LOC101748987, F-BAR domain-containing protein in Gallus gallus

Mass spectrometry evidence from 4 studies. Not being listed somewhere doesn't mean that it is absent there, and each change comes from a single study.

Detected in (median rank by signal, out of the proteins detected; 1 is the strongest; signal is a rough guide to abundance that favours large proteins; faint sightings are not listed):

midbrain: rank 1900 of 5800 (1 study)
bursa of Fabricius (Gallus gallus with Reticuloendotheliosis virus): rank 2500 of 5600 (1 study)
brain: rank 2600 of 6300 (1 study)
chondrogenic micromass culture: rank 3500 of 5900 (1 study)

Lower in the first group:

chondrogenic micromass cultures from chicken embryonic limb bud chondroprogenitor cells; day 6 vs day 1 of chondrogenic culture: 3.4-fold (n=3)